Homo sapiens Lysine-specific demethylase 2A (KDM2A) (entries 1 to 280 of 561)

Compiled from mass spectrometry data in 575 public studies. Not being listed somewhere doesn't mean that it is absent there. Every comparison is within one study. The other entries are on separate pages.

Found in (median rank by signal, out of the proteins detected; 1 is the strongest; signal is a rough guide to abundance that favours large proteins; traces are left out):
KBM-7 cells: no. 580 of 7500 (1 study)
urothelial tumoroids: no. 520 of 3800 (1 study)
Flp-In 293 cells: no. 900 of 7700 (1 study)
fibroblasts (Homo sapiens with Human betaherpesvirus 5): no. 860 of 6900 (1 study)
HEK293 Flp-In cells: no. 1000 of 8400 (1 study)
JJN-3 cells: no. 1100 of 8400 (1 study)
HaCaT cells (Homo sapiens with Human alphaherpesvirus 1): no. 910 of 5800 (1 study)
KYSE-270 cells: no. 1100 of 8300 (1 study)
VM-Cub-1 cells: no. 610 of 2400 (1 study)
Burkitt lymphoma tumor: no. 880 of 4900 (1 study)
OE33 cells: no. 940 of 5500 (1 study)
D283 Med cells: no. 1300 of 9600 (1 study)
mammary xenograft tumor (Homo sapiens with Mus musculus): no. 1200 of 8100 (1 study)
iPSC-derived midbrain progenitor cells: no. 1100 of 6700 (1 study)
Huh7 cells (Homo sapiens with MERS coronavirus): no. 1100 of 6900 (1 study)
OVCAR-8 cells: no. 1200 of 6600 (1 study)
SeAx cells: no. 850 of 3500 (1 study)
NCI-H23 cells: no. 1100 of 5400 (2 studies, 910 to 1300)
Huh7 cells (Homo sapiens with Severe acute respiratory syndrome coronavirus 2): no. 1300 of 7600 (1 study)
SU.86.86 cells: no. 1400 of 7900 (1 study)
SK-BR-3 cells: no. 1200 of 5600 (3 studies, 690 to 2200)
Huh7 cells: no. 1400 of 7300 (10 studies, middle half 1000 to 1700)
urothelial tumor cells: no. 990 of 3700 (1 study)
NALM-6 cells: no. 1500 of 8100 (1 study)
MDA-MB-231-LM2 cells: no. 1200 of 5600 (1 study)
OECM-1 cells: no. 1400 of 6700 (1 study)
CD4+ T cells: no. 1600 of 7700 (2 studies, 770 to 2300)
Huh7 cells (Homo sapiens with SARS coronavirus): no. 1500 of 6500 (1 study)
LP-1 cells: no. 1700 of 8100 (1 study)
LPS141 cells: no. 1600 of 6600 (1 study)
CHP-212 cells: no. 840 of 1900 (1 study)
NCI-H929 cells: no. 1800 of 8500 (1 study)
OCI-Ly1 cells: no. 1800 of 7900 (1 study)
ovarian clear cell carcinoma cells: no. 1600 of 6100 (1 study)
TIG-3 cells: no. 1600 of 6700 (1 study)
NCI-H1568 cells: no. 1700 of 7200 (1 study)
SK-N-BE(2) cells (Homo sapiens with Human alphaherpesvirus 3): no. 1500 of 5600 (1 study)
cervical squamous cell carcinoma cells: no. 1700 of 6300 (1 study)
NCI-H1975 cells: no. 1900 of 7900 (1 study)
SNU-C5 cells (Homo sapiens with Escherichia coli): no. 2000 of 9100 (1 study)
OPM-2 cells: no. 1900 of 8100 (1 study)
U1 cells (Homo sapiens with Human immunodeficiency virus 1): no. 1700 of 6400 (1 study)
1321N1 cells: no. 2300 of 11000 (1 study)
NCI-H660 cells: no. 2100 of 9500 (1 study)
BT-474 cells: no. 1700 of 5800 (4 studies, 720 to 2000)
A549 cells (Homo sapiens with Simian adenovirus Y25 with Severe acute respiratory syndrome coronavirus 2): no. 1800 of 6400 (1 study)
Flp-In T-REx 293 cells: no. 2100 of 8300 (1 study)
skull: no. 1600 of 5100 (1 study)
kidney organoids: no. 1500 of 4200 (1 study)
SK-N-BE(2) cells: no. 1700 of 5600 (1 study)
H441 cells: no. 2000 of 7600 (3 studies, 1900 to 2500)
cultured cancer cells: no. 2100 of 8300 (1 study)
293T cells: no. 2000 of 7600 (1 study)
Hep3B2.1-7 cells: no. 1900 of 6600 (1 study)
SNU-C5 cells: no. 2100 of 8000 (1 study)
293T cells (Homo sapiens with Severe acute respiratory syndrome coronavirus 2): no. 2100 of 7600 (1 study)
K029A cells: no. 1900 of 6600 (1 study)
HFFF-TERT fibroblasts (Homo sapiens with human cytomegalovirus): no. 1800 of 5800 (1 study)
MDA-MB-468 cells: no. 1900 of 6200 (4 studies, 650 to 2500)
peripheral blood mononuclear cells: no. 1900 of 5900 (3 studies, 990 to 2000)
naive T cells: no. 1800 of 5400 (1 study)
T-ALL cells: no. 1700 of 4800 (2 studies, 1300 to 2100)
SCaBER cells: no. 1800 of 5400 (1 study)
memory T cells: no. 1900 of 5500 (1 study)
exocrine pancreas parenchyma: no. 1900 of 5900 (1 study)
HSC-6 cells: no. 1400 of 3200 (1 study)
KMS-34 cells: no. 1700 of 4700 (1 study)
HaCaT cells: no. 2100 of 7100 (4 studies, 960 to 2500)
fibroblasts: no. 2200 of 7300 (3 studies, 2100 to 3200)
LS180 cells: no. 2700 of 11000 (1 study)
1BR3-hTERT cells: no. 2300 of 7400 (1 study)
EA.hy926 cells: no. 2300 of 7900 (2 studies, 2100 to 2500)
NIH:OVCAR-3 cells: no. 1900 of 4900 (1 study)
kidney: no. 2100 of 6400 (1 study)
A549-ACE2 cells: no. 2100 of 6300 (1 study)
OVCAR-3 cells: no. 2500 of 8700 (2 studies, 2400 to 2600)
HT-1080 cells: no. 2500 of 8200 (3 studies, 2500 to 2700)
HFFF-TERT fibroblasts (Homo sapiens with Human betaherpesvirus 5): no. 2300 of 7000 (2 studies, 2100 to 2500)
A549 cells (Homo sapiens with Influenza A virus): no. 2500 of 8600 (3 studies, 1100 to 2900)
TT cells: no. 2500 of 8100 (1 study)
A549-ACE2 cells (Homo sapiens with Severe acute respiratory syndrome coronavirus 2): no. 2200 of 6300 (1 study)
JHOC-5 cells: no. 2300 of 6900 (2 studies, 2100 to 2500)
T47D cells: no. 2100 of 5600 (5 studies, 900 to 2200)
MM.1S cells: no. 2200 of 5900 (7 studies, 1100 to 3400)
Ishikawa cells: no. 2300 of 6800 (1 study)
HT-29 cells: no. 2400 of 7100 (6 studies, 1800 to 2800)
RPMI-8226 cells: no. 2200 of 6200 (2 studies, 2200 to 2300)
prostate cancer cells: no. 2600 of 8400 (2 studies, 2500 to 2700)
22Rv1 cells: no. 2200 of 6000 (3 studies, 1300 to 2900)
RKO cells: no. 2200 of 6100 (6 studies, 1600 to 2700)
glioblastoma cells: no. 2700 of 8700 (2 studies, 1300 to 4000)
Jurkat cells: no. 2300 of 6500 (11 studies, middle half 1900 to 3000)
DU145 cells: no. 2300 of 6200 (2 studies, 2000 to 2500)
MEL202 R625G-DEG cells: no. 2600 of 7900 (1 study)
UM-UC-3 cells: no. 1900 of 4100 (2 studies, 1600 to 2200)
cancer cell lines: no. 2400 of 6900 (2 studies, 2200 to 2700)
A673 cells: no. 2200 of 5900 (2 studies, 2000 to 2500)
induced regulatory T cells: no. 1700 of 3500 (1 study)
OV231 cells: no. 2500 of 7200 (1 study)
A431 cells: no. 2600 of 8000 (2 studies, 1500 to 3800)
activated CD4+ T cells: no. 1700 of 3400 (1 study)
U937 cells: no. 2300 of 6100 (4 studies, 1400 to 3100)
U2OS cells: no. 2400 of 6600 (13 studies, middle half 2200 to 3300)
PEO1 cells: no. 2400 of 6300 (1 study)
RD cells: no. 2600 of 7700 (2 studies, 2400 to 2900)
AMO-1 cells: no. 1500 of 2600 (1 study)
MFM223 and MDA-MB-231 cells: no. 2500 of 6900 (1 study)
pancreatic stroma: no. 2200 of 5300 (1 study)
VCaP cells: no. 2400 of 6300 (2 studies, 2000 to 2800)
acute myeloid leukemia cells: no. 2000 of 4300 (1 study)
JeKo-1 cells: no. 2300 of 5500 (1 study)
prostate tumor orthograft (Homo sapiens with Mus musculus): no. 1700 of 3100 (1 study)
CD8+ CAR-T cells: no. 2400 of 6400 (1 study)
proximal tubular epithelial cells: no. 2400 of 6400 (1 study)
SW620 cells: no. 2500 of 6700 (4 studies, 2000 to 3300)
GP2d cells: no. 2400 of 6200 (1 study)
COR-L24 cells: no. 2900 of 8500 (1 study)
SW480 cells: no. 2700 of 7400 (6 studies, 2100 to 5700)
Huh-7 Lunet cells: no. 1600 of 2700 (1 study)
gastric cancer cell lines: no. 2700 of 7500 (1 study)
ES-2 cells: no. 2200 of 4800 (1 study)
BT-549 cells: no. 2600 of 7000 (3 studies, 2300 to 5000)
BT-20 cells: no. 2800 of 8100 (1 study)
HMC3 cells: no. 2800 of 8100 (2 studies, 2300 to 3400)
skull bone marrow: no. 2100 of 4300 (1 study)
SNU-423 cells: no. 2600 of 6600 (1 study)
T-REx-293 cells: no. 2700 of 7100 (2 studies, 1800 to 3500)
LS1034 cells: no. 2800 of 7900 (1 study)
skin tumor: no. 2600 of 6500 (1 study)
chronic lymphocytic leukemia cells: no. 2000 of 3800 (3 studies, 1700 to 2200)
N/TERT-1 keratinocytes: no. 2600 of 6900 (1 study)
SK-MEL-147 cells: no. 2900 of 8000 (1 study)
K562 cells: no. 2500 of 6200 (18 studies, middle half 2100 to 2900)
HFFF2 cells (Homo sapiens with Human betaherpesvirus 5): no. 2700 of 6800 (1 study)
PSN1 cells: no. 3000 of 8900 (1 study)
urothelial cells (Homo sapiens with BK polyomavirus): no. 2800 of 7500 (1 study)
Caco-2 cells: no. 2500 of 6000 (4 studies, 1400 to 3000)
ARPE-19 cells: no. 3000 of 8300 (1 study)
MCF7 cells: no. 2600 of 6100 (20 studies, middle half 1600 to 2900)
regulatory T cells: no. 1800 of 3100 (1 study)
urothelial cells: no. 2800 of 7500 (1 study)
trophectoderm-like cells: no. 3000 of 8600 (1 study)
HEK293T cells: no. 2800 of 7100 (20 studies, middle half 2400 to 3300)
HAP1 cells: no. 2800 of 7100 (10 studies, middle half 2300 to 2900)
SW1463 cells: no. 3100 of 8600 (1 study)
LNCaP AI cells: no. 2700 of 6700 (1 study)
H1792 cells: no. 1800 of 2900 (1 study)
BLM cells: no. 2900 of 7700 (1 study)
CD4+CCR6+ T cells: no. 2400 of 5000 (1 study)
A375 cells: no. 2600 of 6200 (9 studies, middle half 2000 to 3600)
EGI-1 cells: no. 2500 of 5800 (1 study)
renal proximal tubular epithelial cells: no. 2900 of 7500 (1 study)
renal proximal tubular epithelial cells (Homo sapiens with BK polyomavirus): no. 2900 of 7500 (1 study)
NB4 cells: no. 2400 of 4900 (2 studies, 2300 to 2400)
MCF7 and T47D cells: no. 3000 of 7400 (1 study)
HPAC cells: no. 2700 of 6100 (1 study)
DKFZ-BT66 cells: no. 2600 of 5700 (1 study)
MDA-MB-231 cells: no. 2700 of 6300 (16 studies, middle half 2200 to 3100)
iPSC-derived retinal pigment epithelium: no. 3000 of 7600 (1 study)
H4 cells: no. 2500 of 5100 (1 study)
T24 cells: no. 3100 of 7700 (2 studies, 2300 to 3800)
Calu-3 cells: no. 3000 of 7400 (2 studies, 2500 to 3500)
HLE-B3 cells: no. 2400 of 4600 (1 study)
HL-60 cells: no. 2600 of 5700 (3 studies, 720 to 3500)
MOLM-13 cells: no. 2700 of 5800 (3 studies, 2400 to 3700)
colon cancer cells: no. 2700 of 6100 (1 study)
iPSC-derived cardiomyocytes: no. 3700 of 11000 (1 study)
Calu-3 cells (Homo sapiens with Severe acute respiratory syndrome coronavirus 2): no. 3000 of 7400 (3 studies, 2800 to 3600)
hTERT RPE-1 cells: no. 3100 of 7800 (2 studies, 1500 to 4700)
fibroblasts (Homo sapiens with human cytomegalovirus): no. 2900 of 6600 (1 study)
HEK293 cells: no. 3000 of 7100 (26 studies, middle half 2500 to 3600)
embryoid bodies: no. 3000 of 7200 (1 study)
fibroblasts (Homo sapiens with Murine respirovirus): no. 3100 of 7300 (1 study)
MV4-11 cells: no. 2800 of 6300 (4 studies, 2500 to 3800)
IGROV1 cells: no. 2600 of 5200 (1 study)
MCF10A cells: no. 3000 of 7200 (5 studies, 1600 to 5000)
A549 cells (Homo sapiens with Human adenovirus C serotype 5): no. 2700 of 5600 (1 study)
vertebra bone marrow: no. 2700 of 5400 (1 study)
MEG-01 cells: no. 3100 of 7400 (1 study)
SKOV3-IP1 cells: no. 2900 of 6300 (1 study)
NB1 cells: no. 3300 of 8300 (2 studies, 2900 to 3700)
induced pluripotent stem cells: no. 3200 of 7800 (11 studies, middle half 2900 to 3700)
OCI-AML3 cells: no. 2800 of 6000 (1 study)
HUVEC-CS cells: no. 2800 of 5900 (1 study)
DLD-1 cells: no. 3200 of 7800 (4 studies, 1700 to 5300)
neuroblastoma cells: no. 2300 of 3800 (1 study)
ME-1 cells: no. 2800 of 5800 (1 study)
head and neck squamous cell carcinoma tumor: no. 3500 of 9200 (1 study)
T2 cells: no. 2500 of 4700 (1 study)
SD-1 cells: no. 2800 of 5700 (1 study)
MO3.13 cells: no. 2100 of 3200 (1 study)
Caco-2 cells (Homo sapiens with Severe acute respiratory syndrome coronavirus 2): no. 2600 of 4900 (3 studies, 2200 to 2900)
Panc-1 cells: no. 3100 of 6800 (4 studies, 2300 to 3800)
H460 cells: no. 3000 of 6500 (1 study)
MD55A3 cells: no. 3300 of 7700 (1 study)
LM2 cells: no. 3200 of 7400 (1 study)
MelJuSo cells: no. 3000 of 6700 (1 study)
SK-MEL-28 cells: no. 3900 of 11000 (1 study)
AML blasts: no. 2800 of 5800 (2 studies, 2300 to 3400)
HepG2 cells: no. 3300 of 7400 (14 studies, middle half 3100 to 3700)
SUM159PT cells: no. 2800 of 5600 (5 studies, 1400 to 3800)
OMM2.3 cells: no. 2200 of 3300 (1 study)
cultured breast cell line: no. 3200 of 6900 (1 study)
HEL cells: no. 2800 of 5500 (1 study)
HCT116 cells: no. 3100 of 6500 (20 studies, middle half 2700 to 3500)
A549 cells: no. 3300 of 7300 (17 studies, middle half 2600 to 3900)
tumor: no. 3000 of 6200 (1 study)
NT2-D1 cells: no. 2700 of 4800 (1 study)
CD3+ T cells: no. 2100 of 3100 (1 study)
MOLT-4 cells: no. 2900 of 5600 (2 studies, 2500 to 3300)
peripheral blood AML blasts: no. 2900 of 5500 (1 study)
HEL92.1.7 cells: no. 3000 of 5800 (1 study)
embryonic stem cells: no. 3300 of 7200 (5 studies, 2300 to 4900)
Ewing sarcoma cells: no. 3300 of 7300 (1 study)
CD34+ hematopoietic stem/progenitor cells: no. 3200 of 7000 (1 study)
iPSC-derived neural cells: no. 3500 of 8300 (1 study)
KM12 cells: no. 3200 of 6700 (1 study)
OCI-AML2 cells: no. 3000 of 6100 (1 study)
KG-1 cells: no. 3000 of 6000 (1 study)
LM3 cells: no. 2800 of 5300 (1 study)
glioma stem cells: no. 3600 of 8500 (2 studies, 3400 to 3800)
LNCaP cells: no. 3200 of 6500 (4 studies, 2500 to 4300)
RC-K8 cells: no. 3500 of 7800 (1 study)
OVSAHO cells: no. 2800 of 5000 (1 study)
HCCLM3 cells: no. 3000 of 5800 (1 study)
bladder cancer cell lines: no. 2800 of 4900 (1 study)
peripheral blood leukemia cells: no. 3000 of 5600 (3 studies, 2800 to 3200)
VL-17A cells: no. 3100 of 6100 (1 study)
ML-2 cells: no. 3000 of 5800 (1 study)
KG-1a cells: no. 3100 of 6000 (1 study)
SKM-1 cells: no. 3100 of 6000 (1 study)
QBI-293 cells: no. 3400 of 7000 (1 study)
breast: no. 3100 of 5900 (1 study)
esophagus: no. 3100 of 5900 (2 studies, 2900 to 3300)
MIA PaCa-2 cells: no. 3300 of 6500 (6 studies, 1800 to 4700)
THP-1 macrophages (Homo sapiens with Vaccinia virus): no. 3500 of 7200 (1 study)
RCC4 cells: no. 3300 of 6300 (1 study)
THP-1 macrophages: no. 3200 of 6300 (2 studies, 3200 to 3300)
BE(2)-C cells: no. 3500 of 7400 (1 study)
colorectal tumor: no. 3700 of 8000 (2 studies, 3600 to 3800)
PLB-985 cells: no. 3200 of 5900 (1 study)
THP-1 cells: no. 3200 of 5900 (9 studies, middle half 2000 to 3700)
RS4;11 cells: no. 3200 of 5800 (1 study)
DAOY cells: no. 3200 of 5900 (2 studies, 2900 to 3500)
HFFF-TERT fibroblasts (Homo sapiens with Vaccinia virus): no. 3500 of 6900 (2 studies, 3300 to 3600)
Panc 10.05 cells: no. 3100 of 5500 (1 study)
EOL-1 cells: no. 3200 of 5900 (1 study)
ERα-CALUX cells: no. 2900 of 4700 (1 study)
HUVEC: no. 3800 of 8500 (3 studies, 3700 to 4300)
SET-2 cells: no. 3200 of 5900 (1 study)
HMy2.C1R cells: no. 3700 of 7700 (1 study)
T cells: no. 3000 of 5300 (2 studies, 2800 to 3300)
SH-SY5Y cells: no. 3900 of 8400 (9 studies, middle half 2700 to 4100)
iPSC-derived microglia: no. 3500 of 6700 (2 studies, 2800 to 4100)
blastocyst: no. 3200 of 5800 (1 study)
soleus muscle: no. 3200 of 5800 (1 study)
PL-21 cells: no. 3200 of 5700 (1 study)
HFF-1 cells: no. 3600 of 7200 (2 studies)
pelvis: no. 3200 of 5400 (1 study)
Hs 578T cells: no. 3200 of 5600 (2 studies, 3100 to 3400)
Kasumi-1 cells: no. 3100 of 5200 (2 studies, 2700 to 3400)
SEM cells: no. 3900 of 8100 (1 study)
SK-MEL-2 cells: no. 3500 of 6600 (1 study)
SiHa cells (Homo sapiens with Human papillomavirus type 16): no. 2700 of 3900 (1 study)
HFFF-TERT fibroblasts: no. 3600 of 6900 (2 studies, 3400 to 3800)
UT-7 cells: no. 3300 of 5900 (1 study)
pluripotent stem cells: no. 3300 of 5600 (1 study)
NCI-H2030 cells: no. 3900 of 7900 (1 study)
THP-1 cells (Homo sapiens with Semliki Forest virus): no. 3100 of 4900 (1 study)
U-87 MG cells: no. 3900 of 7900 (2 studies, 3100 to 4600)
HFF-1 cells (Homo sapiens with Human betaherpesvirus 5): no. 3100 of 5100 (1 study)
PC-3 cells: no. 3700 of 7200 (6 studies, 2000 to 4100)
breast tumor: no. 3000 of 4600 (3 studies, 2900 to 4100)
HCT-15 cells: no. 3200 of 5400 (1 study)
SIG-M5 cells: no. 3400 of 5800 (1 study)
AML cells: no. 3500 of 6300 (2 studies, 2600 to 4400)
germinal vesicle oocytes: no. 3400 of 6000 (1 study)
SCC13 cells: no. 2900 of 4400 (1 study)
OCI-AML5 cells: no. 3400 of 5900 (1 study)
KURAMOCHI cells: no. 3200 of 5100 (1 study)